# AMACR – Alpha-methylacyl-CoA racemase, Chlorocebus sabaeus

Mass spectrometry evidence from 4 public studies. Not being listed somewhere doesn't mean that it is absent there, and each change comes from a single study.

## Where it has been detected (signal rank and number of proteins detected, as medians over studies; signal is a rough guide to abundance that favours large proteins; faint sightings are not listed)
- COS-7 cells; no. 2900 of 7900 (1 study)
- Vero E6 cells (Chlorocebus sabaeus with Severe acute respiratory syndrome coronavirus 2); no. 2700 of 5300 (2 studies, 2200 to 3300)
- Vero E6 cells; no. 2900 of 5100 (2 studies, 2100 to 3600)